**S100b, Protein S100-B, Rattus norvegicus [P04631]**

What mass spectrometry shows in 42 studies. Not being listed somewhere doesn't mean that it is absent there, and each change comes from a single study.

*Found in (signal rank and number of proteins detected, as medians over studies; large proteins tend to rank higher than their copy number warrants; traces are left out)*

- spinal dorsal horn; #33 of 1700 (1 study)
- cerebral cortex; #53 of 3900 (1 study)
- brain; #60 of 2800 (7 studies, 22 to 400)
- spinal cord; #130 of 5500 (4 studies, 19 to 200)
- cerebellar white matter; #140 of 4900 (1 study)
- C6 cells; #65 of 770 (1 study)
- neocortex; #180 of 3300 (1 study)
- cochlea; #150 of 2000 (1 study)
- cerebellum molecular layer; #290 of 5100 (1 study)
- hippocampus; #280 of 4200 (10 studies, middle half 150 to 920)
- cortical neurons; #800 of 4700 (1 study)
- RCS cells; #880 of 3400 (1 study)
- visual cortex; #870 of 1900 (1 study)
- testis; #1300 of 3000 (4 studies, 830 to 3200)
- frontal cortex; #1800 of 5800 (2 studies, 71 to 3600)
- ovary; #1300 of 2400 (1 study)
- medial amygdala; #1900 of 4500 (1 study)
- neurointermediate lobe of pituitary; #2500 of 7400 (2 studies, 2100 to 3000)
- medial prefrontal cortex; #2200 of 4500 (1 study)
- lateral septum; #2600 of 3800 (1 study)

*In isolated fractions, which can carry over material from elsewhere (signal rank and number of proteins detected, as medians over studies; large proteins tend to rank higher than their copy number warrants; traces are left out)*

- prefrontal cortex, cytosol; #270 of 1200 (2 studies)
- prefrontal cortex, synaptosomes; #440 of 1800 (1 study)
- hippocampus, synaptosomes; #540 of 2100 (1 study)

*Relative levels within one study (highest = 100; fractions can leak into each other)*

- brain 100, testis 5, skeletal muscle 2, lung 1
- microvascular fragment spheroids 100, angiotumoroids 14

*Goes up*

- angiotumoroids of primary rat breast tumor cells co-cultured with adipose-derived microvascular fragments in low-attachment culture vs spheroids of primary rat breast tumor cells grown in low-attachment culture; angiotumoroid (tumor cells plus microvascular fragments) vs tumor cell spheroid: quantified only in Angiotumoroid (n=4)
- rat RCS chondrosarcoma cells; Torin1 vs untreated, Fam134a knockout: 1.5x (n=4)

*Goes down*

- angiotumoroids of primary rat breast tumor cells co-cultured with adipose-derived microvascular fragments in low-attachment culture vs spheroids of rat adipose-derived microvascular fragments grown in low-attachment culture; angiotumoroid (tumor cells plus microvascular fragments) vs microvascular fragment spheroid: 6.5x (n=4)

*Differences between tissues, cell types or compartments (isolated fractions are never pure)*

- Rattus norvegicus; brain vs liver: quantified only in brain (n=3)
- Rattus norvegicus; C6 glioma cells vs astrocytes: quantified only in C6 glioma (n=11)
- Rattus norvegicus; liver vs brain: quantified only in brain (n=8, technical repeats)
- Rattus norvegicus; skeletal muscle vs heart: quantified only in muscle (n=8, technical repeats)
- Rattus norvegicus; testis vs liver, both fresh frozen: quantified only in testis frozen (n=4)